Title: Q8SDE7 PHIKZ015 in Pseudomonas phage phiKZ

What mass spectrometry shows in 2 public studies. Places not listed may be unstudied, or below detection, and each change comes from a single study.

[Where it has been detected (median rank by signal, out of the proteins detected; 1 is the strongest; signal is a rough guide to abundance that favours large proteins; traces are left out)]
* cultured cells (Pseudomonas aeruginosa with Pseudomonas phage phiKZ) — #620 of 3000 (2 studies, 500 to 730)
* cultured cells — #1700 of 3300 (1 study)

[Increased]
* Pseudomonas aeruginosa cells grown in culture | phiKZ infection (5 min) vs uninfected, without Juk | 5.2-fold (n=3)

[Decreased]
* Pseudomonas aeruginosa cells grown in culture | Juk-expressing vs Juk-lacking cells, both infected with phiKZ for 5 min | 3.6-fold (n=3)